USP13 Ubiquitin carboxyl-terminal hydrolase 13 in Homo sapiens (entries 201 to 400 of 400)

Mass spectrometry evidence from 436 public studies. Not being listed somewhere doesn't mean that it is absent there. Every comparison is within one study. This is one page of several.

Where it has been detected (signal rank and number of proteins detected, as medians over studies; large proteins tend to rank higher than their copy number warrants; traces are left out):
- SW620 cells; no. 4100 of 6800 (3 studies, 4000 to 4100)
- JeKo-1 cells; no. 3700 of 5500 (1 study)
- PANC-1 cells; no. 4400 of 7800 (3 studies, 3500 to 4700)
- lung; no. 4900 of 9800 (2 studies, 4800 to 5000)
- Hep3B2.1-7 cells; no. 4000 of 6600 (1 study)
- KCNR cells; no. 4600 of 8700 (1 study)
- trophectoderm-like cells; no. 4600 of 8600 (1 study)
- RKO cells; no. 4200 of 7000 (1 study)
- right atrium; no. 3600 of 5300 (1 study)
- HFFF-TERT fibroblasts (Homo sapiens with Human betaherpesvirus 5); no. 3900 of 6200 (1 study)
- HMy2.C1R cells; no. 4400 of 7700 (1 study)
- stem cell-derived cerebral organoids; no. 3800 of 5600 (1 study)
- articular chondrocytes; no. 4300 of 7200 (1 study)
- MD55A3 cells; no. 4400 of 7700 (1 study)
- foreskin fibroblasts; no. 4800 of 9000 (1 study)
- THP-1 macrophages; no. 4000 of 6300 (2 studies, 3600 to 4400)
- Flp-In 293 cells; no. 4400 of 7700 (1 study)
- A549 cells; no. 4400 of 7500 (12 studies, middle half 3500 to 5000)
- PC-3 cells; no. 4300 of 7200 (6 studies, 1800 to 4900)
- neural progenitor cells; no. 4400 of 7500 (2 studies, 4300 to 4500)
- RS4;11 cells; no. 3900 of 5800 (1 study)
- K562 cells; no. 4600 of 7900 (2 studies, 4400 to 4700)
- umbilical vein endothelial cells; no. 4100 of 6500 (1 study)
- pancreatic islets; no. 4300 of 6900 (1 study)
- LNCaP AI cells; no. 4300 of 6700 (1 study)
- A549-ACE2 cells (Homo sapiens with Severe acute respiratory syndrome coronavirus 2); no. 4100 of 6300 (1 study)
- SNU-C5 cells (Homo sapiens with Escherichia coli); no. 5000 of 9100 (1 study)
- DAOY cells; no. 4400 of 7000 (1 study)
- retinal pigment epithelium; no. 4400 of 7100 (1 study)
- brain endothelial cells; no. 4800 of 8500 (1 study)
- SNU-C5 cells; no. 4700 of 8000 (1 study)
- WM239A cells; no. 4400 of 7200 (1 study)
- liver endothelial cells; no. 4800 of 8400 (1 study)
- ARPE-19 cells; no. 4800 of 8300 (1 study)
- KM12C cells; no. 4300 of 6800 (1 study)
- KM12SM cells; no. 4300 of 6700 (1 study)
- A549-ACE2 cells; no. 4200 of 6300 (1 study)
- cerebral organoids; no. 4600 of 7300 (2 studies, 4100 to 5000)
- THP-1 macrophages (Homo sapiens with Vaccinia virus); no. 4500 of 7200 (1 study)
- A549-hACE2 cells (Homo sapiens with Severe acute respiratory syndrome coronavirus 2); no. 4400 of 6700 (1 study)
- U-87 MG cells; no. 4800 of 7900 (2 studies, 4700 to 4800)
- MAST109 cells; no. 5000 of 8700 (1 study)
- aortic endothelial cells; no. 5000 of 8600 (1 study)
- mesangial cells; no. 4500 of 6800 (1 study)
- A549-hACE2 cells; no. 4400 of 6700 (1 study)
- skin tumor; no. 4400 of 6500 (1 study)
- A431 cells; no. 4900 of 8000 (2 studies, 4800 to 4900)
- MEG-01 cells; no. 4800 of 7400 (1 study)
- mobilized peripheral blood CD34+ cells; no. 5000 of 8300 (1 study)
- hESC-derived organoids; no. 4700 of 7200 (1 study)
- NCI-H660 cells; no. 5400 of 9500 (1 study)
- Huh7 cells (Homo sapiens with SARS coronavirus); no. 4500 of 6500 (1 study)
- iPSC-derived midbrain progenitor cells; no. 4600 of 6700 (1 study)
- LS1034 cells; no. 5000 of 7900 (1 study)
- IMR-90 cells; no. 4900 of 7500 (1 study)
- iPSC-derived endothelial cells; no. 4700 of 6700 (1 study)
- lung endothelial cells; no. 5300 of 8500 (1 study)
- CD34+ hematopoietic stem/progenitor cells; no. 4800 of 7000 (1 study)
- kidney tubular epithelial cells; no. 5500 of 9200 (1 study)
- kidney endothelial cells; no. 5300 of 8500 (1 study)
- iPSC-derived neural cells; no. 5300 of 8300 (1 study)
- colon organoids; no. 5100 of 7500 (1 study)
- iPSC-derived retinal pigment epithelium; no. 5100 of 7600 (1 study)
- endothelial colony forming cells; no. 5500 of 8300 (1 study)
- NCI-H1975 cells; no. 5400 of 7900 (1 study)
- A549 cells (Homo sapiens with Influenza A virus); no. 5700 of 8800 (2 studies, 5400 to 6100)
- HUVEC; no. 5700 of 8500 (3 studies, 2100 to 5800)
- MDA-MB-468 cells; no. 6400 of 11000 (1 study)
- prefrontal cortex; no. 5700 of 8500 (1 study)
- cardiac endothelial cells; no. 5700 of 8400 (1 study)
- cultured cancer cells; no. 5700 of 8300 (1 study)
- blood outgrowth endothelial cells; no. 5700 of 8300 (1 study)
- lentoid bodies; no. 6100 of 8700 (1 study)

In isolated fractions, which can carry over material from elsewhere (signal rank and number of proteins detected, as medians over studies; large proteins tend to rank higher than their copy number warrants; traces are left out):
- fibroblasts, cytosol; no. 650 of 6100 (1 study)
- fibroblasts, cytosol (Homo sapiens with Murine respirovirus); no. 670 of 5900 (1 study)

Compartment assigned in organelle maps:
- cytosol; U2OS cells, Flp-In 293 cells, HEK293 cells, SGBS adipocytes, SGBS preadipocytes, iPSC-CMs

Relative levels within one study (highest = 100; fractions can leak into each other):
- T47D cells 100, MCF7 cells 56, HCC38 cells 52, SUM149PT cells 46, down to HCC1419 cells 29
- induced pluripotent stem cells 100, RKO cells 64, HT-29 cells 38
- foreskin fibroblasts 100, embryonic stem cells 71, embryoid bodies 54
- SH-4 cells 100, RPMI-7951 cells 75, SK-MEL-1 cells 72, SK-MEL-3 cells 66, down to A375 cells 43
- COR-L24 cells 100, SU.86.86 cells 77, KYSE-270 cells 56, TT cells 14
- Jurkat cells 100, SK-N-AS cells 92, HEK293T cells 62, CAL-33 cells 37
- U2OS cells 100, HEK293 cells 98, Jurkat cells 67, MCF7 cells 62, down to K562 cells 9
- fractions of neural stem cells: cytosol 100, whole 84, nucleus 33
- NOMO-1 cells 100, MOLM-16 cells 50, K562 cells 11

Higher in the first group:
- 22Rv1 prostate cancer cells vs benign RWPE-1 cells, both in MEM — human 22Rv1 prostate cancer cells vs human RWPE-1 benign prostate epithelial cells — 5.9× (n=3)
- EBV infection (4 days) vs uninfected — primary B cells isolated from human peripheral blood and cultured — 1.7× (n=3)
- EBV infection (7 days) vs uninfected — primary B cells isolated from human peripheral blood and cultured — 1.9× (n=3)
- EBV infection (14 days) vs uninfected — primary B cells isolated from human peripheral blood and cultured — 1.8× (n=3)
- EBV infection (28 days) vs uninfected — primary B cells isolated from human peripheral blood and cultured — 1.8× (n=3)
- day 1 vs day 0 of neuronal differentiation — H9 human embryonic stem cells differentiating into induced neurons by NGN2 induction — 1.4× (n=2)
- day 2 vs day 0 of neuronal differentiation — H9 human embryonic stem cells differentiating into induced neurons by NGN2 induction — 1.6× (n=2)
- day 4 vs day 0 of neuronal differentiation — H9 human embryonic stem cells differentiating into induced neurons by NGN2 induction — 1.7× (n=2)
- day 6 vs day 0 of neuronal differentiation — H9 human embryonic stem cells differentiating into induced neurons by NGN2 induction — 1.5× (n=2)
- iPSC 201B7 vs parental dermal fibroblasts — human induced pluripotent stem cells 201B7 vs human dermal fibroblasts HDF1388 in culture — 2.6× (n=3)
- day 60 vs day 5 of maturation, wild type — human iPSC-derived cardiomyocytes — 4.8× (n=3)
- day 60 vs day 5 of maturation, cTnC D65A mutant — human iPSC-derived cardiomyocytes — 4× (n=3)
- differentiation day 3 (72 h) vs proliferating myoblasts (day -1) — immortalized human KM155C25 skeletal muscle satellite cells — 1.5× (n=3)
- differentiation day 4 (96 h) vs proliferating myoblasts (day -1) — immortalized human KM155C25 skeletal muscle satellite cells — 1.7× (n=3)
- LNCaP prostate cancer cells vs benign RWPE-1 cells, both in MEM — human LNCaP prostate cancer cells vs human RWPE-1 benign prostate epithelial cells — 5.5× (n=3)
- IGF1 supplementation vs none, day 3 of differentiation — primary human myotubes differentiated in culture from skeletal muscle myoblasts in serum-free medium — 2.8× (n=4)
- IGF1 supplementation vs none, day 5 of differentiation — primary human myotubes differentiated in culture from skeletal muscle myoblasts in serum-free medium — 2.5× (n=4)
- IGF1 supplementation vs none, day 8 of differentiation — primary human myotubes differentiated in culture from skeletal muscle myoblasts in serum-free medium — 3.3× (n=4)
- IGF1 supplementation vs none, day 10 of differentiation — primary human myotubes differentiated in culture from skeletal muscle myoblasts in serum-free medium — 3× (n=4)
- PC3 prostate cancer cells vs benign RWPE-1 cells, both in MEM — human PC3 prostate cancer cells vs human RWPE-1 benign prostate epithelial cells — 4.5× (n=3)
- enlarged cells vs contact-inhibited cells, both in palbociclib for 6 days — human RPE1 cells arrested in G1 with palbociclib — 1.3× (n=3)
- reconditioning with whole blood vs decellularized — tissue-engineered human veins — 1.3× (n=15)

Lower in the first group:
- 6 Gy irradiation (48 h) vs untreated, in PBRM1 knockout cells — human 1BR3-hTERT immortalized fibroblasts — 1.5× (n=2)
- osteogenic induction for 14 days vs growth medium (day 0), control shRNA cells — human ASC/TERT1 adipose-derived mesenchymal stem cells carrying a control shRNA vector — 1.7× (n=3)
- 20 µM E2 vs untreated — human BT474 breast cancer cells — 1.6× (n=4)
- cortical organoids (IDMA medium) vs undifferentiated iPSCs — 10-week cortical organoids differentiated from human induced pluripotent stem cells vs human induced pluripotent stem cells (UCLiOO017-A-1 line) — 3.1× (n=3)
- embryoid body differentiation vs undifferentiated stem cells — embryoid bodies differentiated from human HS980 embryonic stem cells vs human HS980 embryonic stem cells — 1.3× (n=3)
- Barrett's esophagus vs normal esophagus — esophageal biopsies from humans — 4.1× (n=5)
- 5 µM FRB44 vs untreated — patient-derived GNS166 glioma stem cells cultured as adherent neural stem cell cultures — 1.7× (n=4)
- 5 µM FRB56 vs untreated — patient-derived GNS166 glioma stem cells cultured as adherent neural stem cell cultures — 1.8× (n=4)
- TGFB1 (10 ng/mL, 48 h) vs untreated — human HCCLM3 hepatocellular carcinoma cells — 1.5× (n=3)
- indisulam (24 h) vs DMSO — human HCT116 cells — 1.7× (n=6)
- doxycycline induction of GFP-TDP-43 wild type vs uninduced — human HEK-293 cells with a doxycycline-inducible GFP-TDP-43 wild type transgene — 1.5× (n=4)
- hypoxia (1% O2, 1 week) vs normoxia (21% O2) — human HEK293 wild-type cells — 1.7× (n=3)
- chronic heat stress 39 °C for 1 day vs 37 °C, wild type — human HEK293T cells — 1.5× (n=3)
- chronic heat stress 39 °C for 4 days vs 37 °C, wild type — human HEK293T cells — 1.7× (n=3)
- chronic heat stress 39 °C for 1 day vs 37 °C, Hsp90α knockout — human HEK293T cells — 1.7× (n=3)
- chronic heat stress 39 °C for 4 days vs 37 °C, Hsp90α knockout — human HEK293T cells — 1.6× (n=3)
- chronic heat stress 39 °C for 4 days vs 37 °C, Hsp90β knockout — human HEK293T cells — 1.6× (n=3)
- 14 days on 2D polystyrene vs day 0 — CD34-positive hematopoietic stem cells from mobilized peripheral blood of healthy donors, expanded in vitro — 3.7× (n=4)
- 14 days on 3D PDMS scaffolds vs day 0 — CD34-positive hematopoietic stem cells from mobilized peripheral blood of healthy donors, expanded in vitro — 3.3× (n=4)
- venetoclax-azacitidine resistant subline vs parental — human HL-60 acute myeloid leukemia cells — 1.6× (n=4)
- Torin2 (24 h) vs DMSO — human HMC3 microglial cells — 2× (n=3)
- miR-940 overexpression vs control pre-miR transfection — human HT-1080 fibrosarcoma cells — quantified only in control miR (n=4)
- PHD2 and GSTP1 double knockout vs control — human HT29 colorectal cancer cells — 1.6× (n=3)
- replicative senescent vs proliferative, both ATP-supplemented — NP-40-insoluble fraction of human IMR90 lung fibroblasts — 1.6× (n=4)
- Inflachromene (5 days) vs untreated — proliferative early-passage human IMR90 lung fibroblasts — 2.5× (n=3)
- DMAG-17 (3 days) vs untreated — proliferative early-passage human IMR90 lung fibroblasts — 1.5× (n=3)
- serum starvation (0.01% FBS, 1 day) vs complete medium — proliferative early-passage human IMR90 lung fibroblasts — 2× (n=3)
- day 7 of neuronal induction vs undifferentiated iPSCs — human iPSC-derived cells carrying doxycycline-inducible NGN2, cultured feeder-free — 3.5× (n=3)
- day 14 of neuronal induction vs undifferentiated iPSCs — human iPSC-derived cells carrying doxycycline-inducible NGN2, cultured feeder-free — 3× (n=3)
- day 17 of differentiation vs day 0 — human induced pluripotent stem cells differentiated into keratinocytes in culture — 2× (n=5)
- day 7 of neuronal differentiation vs undifferentiated iPSCs — human KOLF2.1J iPSCs differentiated into neurons in culture — 1.6× (n=5)
- day 4 of differentiation vs day 0 iPSCs — human Ff-I01 iPSCs differentiated into hepatocyte-like cells in 2D culture — 1.9× (n=2)
- day 7 of differentiation vs day 0 iPSCs — human Ff-I01 iPSCs differentiated into hepatocyte-like cells in 2D culture — 2.4× (n=3)
- day 9 of differentiation vs day 0 iPSCs — human Ff-I01 iPSCs differentiated into hepatocyte-like cells in 2D culture — 2.7× (n=3)
- day 11 of differentiation vs day 0 iPSCs — human Ff-I01 iPSCs differentiated into hepatocyte-like cells in 2D culture — 3.4× (n=3); this study has 3 more such comparisons
- chronic BRAF-inhibitor resistant vs parental, both DMSO-treated — human K029A melanoma cells — 1.6× (n=3)
- day 15 of differentiation vs day 0, wild type — human LUHMES cells differentiated towards neurons in culture — 3.5× (n=3)
- long-term estrogen-deprived (LTED) vs parental, both serum-starved and unstimulated — human MCF7 breast cancer cells — 1.7× (n=3)
- long-term estrogen-deprived (LTED) cells in their own estrogen-free medium vs parental cells in normal medium — human MCF7 breast cancer cells — 1.6× (n=3)
- palbociclib (7 days) vs DMSO, in serum-containing medium — human MDA-MB-231 breast cancer cells — 2.1× (n=2)
- palbociclib (7 days) vs DMSO, serum-free medium for the last 24 h — human MDA-MB-231 breast cancer cells — 1.9× (n=3)
- radioresistant vs parental (radiosensitive) — human MDA-MB-231 triple-negative breast cancer cells — 2.7× (n=3)
- 100 nM crenolanib vs DMSO control — extracellular vesicles secreted by human MOLM-14 acute myeloid leukemia cells — 1.5× (n=3)
- 10 nM crenolanib plus 50 nM HPI-1 vs DMSO control — extracellular vesicles secreted by human MOLM-14 acute myeloid leukemia cells — 1.4× (n=3)
- day 59 duct-like organoids vs day 13 pancreatic progenitors — pancreatic cells differentiated in vitro from human embryonic stem cell line HUES8 — 1.8× (n=3)
- 500 nM brequinar (7 days) vs DMSO — human PaTu-8902 pancreatic cancer cells — 1.3× (n=3)
- compound T (48 h) vs DMSO — human PC3 cells — 1.9× (n=3)
- day 3 vs day 0 of neuronal induction, 2D culture — human ReNcell neural stem cells differentiated into neurons — 2× (n=2)
- day 8 vs day 0 of neuronal induction, 2D culture — human ReNcell neural stem cells differentiated into neurons — 2.4× (n=2)
- day 18 vs day 0 of neuronal induction, 2D culture — human ReNcell neural stem cells differentiated into neurons — 1.9× (n=2)
- 10 µM TBBPA vs DMSO (8 days) — in vitro differentiated human SGBS adipocytes — 1.7× (n=4)
- differentiated vs undifferentiated, wild type — human SH-SY5Y neuroblastoma cells — 1.6× (n=3)
- retinoic acid in 10% FBS for 6 days vs undifferentiated — human SH-SY5Y neuroblastoma cells — 1.9× (n=3)
- retinoic acid then retinoic acid plus TPA in 10% FBS for 6 days vs undifferentiated — human SH-SY5Y neuroblastoma cells — 1.8× (n=3)
- retinoic acid in 3% FBS for 6 days vs undifferentiated — human SH-SY5Y neuroblastoma cells — 1.6× (n=3)
- retinoic acid then retinoic acid plus TPA in 3% FBS for 6 days vs undifferentiated — human SH-SY5Y neuroblastoma cells — 1.7× (n=3)
- differentiation for 10 days vs undifferentiated, wild type — human SH-SY5Y neuroblastoma cells — 2.2× (n=3)
- FB23-2 (8 µM, 24 h) vs DMSO — patient-derived SU-DIPGXIII diffuse midline glioma cells — quantified only in DMSO control (n=3)
- MZ1-resistant vs parental — human SUM159 breast cancer cells — 2× (n=4)
- hypoxia vs normoxia, both at pH 6.4 — human SW1222 colorectal cancer cells — 2× (n=3)
- acidic pH 6.4 vs pH 7.4, both in hypoxia — human SW1222 colorectal cancer cells — 1.8× (n=3)
- 1 nM R1881 for 28 h vs DMSO — human VCaP prostate cancer cells after 2 days in hormone-deprived medium — 1.7× (n=3)
- TA shRNA knockdown vs no knockdown, both with doxycycline for 9 days — human WaGa Merkel cell carcinoma cells — quantified only in control (n=3)

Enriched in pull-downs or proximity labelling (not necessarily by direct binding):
- TRMT112-BirA* pull-down vs BirA* alone — BioID streptavidin pull-downs from human HEK293T cells — 17× (n=5)
- TRMT112-BirA* pull-down vs eGFP-BirA* — BioID streptavidin pull-downs from human HEK293T cells — 7.1× (n=5)
- GPER1-APEX2 proximity labelling vs APEX2-NES control — streptavidin pull-downs of biotinylated proteins from human HEK293T cells transiently expressing APEX2 fusion proteins — 2.9× (n=3)
- GPER1-APEX2 with estradiol vs APEX2-NES control — streptavidin pull-downs of biotinylated proteins from human HEK293T cells transiently expressing APEX2 fusion proteins — 3× (n=3)
- ARNTL pull-down vs IgG, cells in FBS — RIME pull-downs from human LNCaP prostate cancer cells — quantified only in ARNTL FBS (n=4)
- anti-ZNF768 antibody pull-down vs anti-Pes1 control antibody pull-down — anti-immunoprecipitates from human Raji cells — 190× (n=3)
- anti-ZNF768 antibody pull-down vs anti-Pes1 control antibody pull-down — anti-immunoprecipitates from human U2OS cells — quantified only in U2OS ZNF768 IP (n=3)
- RNF4-TULIP2 pull-down vs RNF4-TULIP2-ΔGG pull-down — Ni-NTA pull-downs of RNF4-TULIP2 constructs from human U2OS cells — quantified only in RNF4-TULIP2 (n=2)

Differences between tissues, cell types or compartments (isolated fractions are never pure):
- nucleus vs cytosol, resting cells — Homo sapiens CD4+ T cells — 1.9× lower (n=3)
- membrane/organelle fraction vs cytosol, resting cells — Homo sapiens CD4+ T cells — 2.2× lower (n=3)
- cultured fibroblasts vs cultured keratinocytes — Homo sapiens — 5.8× lower (n=5)
- foreskin fibroblasts vs HS980 embryonic stem cells — Homo sapiens — 1.4× higher (n=3)
- HepG2 cells vs PH5CH hepatocytes — Homo sapiens — 1.8× higher (n=3)
- HLE cells vs PH5CH hepatocytes — Homo sapiens — 1.8× higher (n=3)
- HT-29 cells vs iPSCs — Homo sapiens — 2.6× lower (n=3)
- nucleus vs whole cell input — human neural stem cells — 2.5× lower (n=4)
- nucleus vs cytosol — human neural stem cells — 3× lower (n=4)
- RKO cells vs iPSCs — Homo sapiens — 1.6× lower (n=3)

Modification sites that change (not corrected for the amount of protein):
- K640 ubiquitylation (GlyGly on lysine) (Q92995): atrial fibrillation vs sinus rhythm — left atrial appendage tissue of patients undergoing cardiac valve surgery — 1.9× higher (n=3)
- S104 phosphorylation (Q92995): 30 min anti-IgM stimulation vs unstimulated, both with DMSO solvent — human BL-2 Burkitt lymphoma cells — 1.4× higher (n=2)
- S104 phosphorylation (Q92995): vvDD-IL2 vaccinia virus infection vs mock — human PANC-1 pancreatic carcinoma cells — 2.6× higher (n=4)
- S14 phosphorylation (Q92995): 30 min anti-IgM stimulation vs unstimulated, both with DMSO solvent — human BL-2 Burkitt lymphoma cells — 2× higher (n=2)
- S14 phosphorylation (Q92995): 10% serum (10 min) vs untreated — human cardiac myocytes (HCM) in culture — 2.3× lower (n=4)
- S14 phosphorylation (Q92995): vvDD-IL2 vaccinia virus infection vs mock — human PANC-1 pancreatic carcinoma cells — 1.9× higher (n=4)
- S14 phosphorylation (Q92995): DYRK1B-SFB overexpression (doxycycline, 36 h) vs DYRK1B control line — human RPE1 epithelial cells — 1.4× lower (n=2)
- S40 phosphorylation (Q92995): bFGF (50 ng/ml, 5 min) vs PBS, both with DMSO pretreatment — human D425 medulloblastoma cells — 2.2× higher (n=3)
- S40 phosphorylation (Q92995): bFGF (50 ng/ml, 5 min) vs PBS, both with Prostetin pretreatment — human D425 medulloblastoma cells — 2.3× higher (n=3)
- S630 phosphorylation (Q92995): DYRK1A(WT)-SFB overexpression vs parental — human RPE-1 retinal pigment epithelial cells — 1.8× lower (n=4)
- S630 phosphorylation (Q92995): kinase-dead DYRK1A(K188R)-SFB vs wild-type DYRK1A-SFB overexpression — human RPE-1 retinal pigment epithelial cells — 1.5× higher (n=4)
- S630 phosphorylation (Q92995): additional 10% serum (10 min) vs untreated — human SU-DHL-4 cells — 150× higher (n=4)